GART (Trifunctional purine biosynthetic protein adenosine-3) in Bos taurus

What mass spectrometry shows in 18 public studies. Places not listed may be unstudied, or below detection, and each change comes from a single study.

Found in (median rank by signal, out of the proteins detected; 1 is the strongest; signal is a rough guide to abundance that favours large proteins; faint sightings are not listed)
- arcuate nucleus [no. 410 of 4300 (1 study)]
- kidney [no. 560 of 5200 (1 study)]
- MDBK cells [no. 440 of 3100 (1 study)]
- MDBK cells (Bos taurus with Caprine alphaherpesvirus 1) [no. 450 of 3100 (1 study)]
- rumen epithelium [no. 500 of 3000 (1 study)]
- myoblasts [no. 970 of 4800 (1 study)]
- anterior pituitary [no. 1000 of 3800 (1 study)]
- submandibular gland [no. 910 of 3100 (1 study)]
- peripheral blood lymphocytes [no. 780 of 1900 (1 study)]
- oocytes [no. 530 of 840 (1 study)]
- granulosa cells [no. 1200 of 4100 (1 study)]
- corpus luteum [no. 890 of 1700 (1 study)]
- vitreous humor [no. 740 of 1200 (1 study)]
- blastocyst [no. 1200 of 2300 (1 study)]
- testis [no. 1700 of 4400 (1 study)]
- endometrial epithelial cells [no. 1100 of 1700 (1 study)]

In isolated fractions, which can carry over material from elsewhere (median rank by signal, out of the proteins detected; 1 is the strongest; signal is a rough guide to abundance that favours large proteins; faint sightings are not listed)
- BL20 cells, extracellular vesicles (Bos taurus with Theileria annulata) [no. 120 of 810 (1 study)]
- lens cortex, insoluble fraction [no. 270 of 1200 (1 study)]

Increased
- small extracellular vesicles isolated by ultracentrifugation from foetal bovine serum; heat inactivation after EV depletion vs no heat inactivation: 1.5-fold (n=3)
- small extracellular vesicles isolated by ultracentrifugation from foetal bovine serum; heat inactivation after EV depletion vs heat inactivation before EV depletion: 1.8-fold (n=3)

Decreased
- corpus luteum of German Fleckvieh dairy cows; estrous cycle day 8-12 vs day 5-7: 1.9-fold (n=8)
- primary bovine myoblast lines derived from skeletal muscle and expanded in culture; conventional differentiation medium vs undifferentiated myoblasts in myoblast medium: 2-fold (n=2)